**Uncharacterized protein MAL13P1.304 (MAL13P1.304), Plasmodium falciparum [Q8ID94]**

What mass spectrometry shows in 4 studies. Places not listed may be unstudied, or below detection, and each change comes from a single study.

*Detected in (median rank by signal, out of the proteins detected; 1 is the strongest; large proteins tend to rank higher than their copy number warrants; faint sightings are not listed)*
gametocytes [no. 2200 of 4300 (1 study)]
cultured cells [no. 2400 of 3800 (2 studies, 2000 to 2800)]
asexual blood stage (Plasmodium falciparum with Homo sapiens) [no. 3900 of 5900 (1 study)]

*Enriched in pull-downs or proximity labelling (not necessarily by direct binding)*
PHD2-GFP pull-down vs control beads — GFP-trap pull-downs from nuclear extract of mixed-stage asexual Plasmodium falciparum 3D7 parasites — 3.6-fold (n=4)
BDP1-GFP pull-down vs control beads — GFP-trap pull-downs from nuclear extract of mixed-stage asexual Plasmodium falciparum 3D7 parasites — 3.1-fold (n=4)
TAF1/BDP5-GFP pull-down vs control beads — GFP-trap pull-downs from nuclear extract of mixed-stage asexual Plasmodium falciparum 3D7 parasites — 6.7-fold (n=4)